# Importin subunit alpha-1 (kpna2) in Xenopus laevis [P52171]

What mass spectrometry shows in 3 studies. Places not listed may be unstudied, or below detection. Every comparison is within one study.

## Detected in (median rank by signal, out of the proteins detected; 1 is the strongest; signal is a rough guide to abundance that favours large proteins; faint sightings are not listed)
oocytes	rank 2800 of 5100 (1 study)

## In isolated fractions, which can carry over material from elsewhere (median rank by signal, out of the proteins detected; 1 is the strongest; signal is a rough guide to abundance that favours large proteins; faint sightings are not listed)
egg extract, sucrose gradient fraction	rank 270 of 2000 (1 study)
egg extract, chromatin	rank 250 of 1100 (1 study)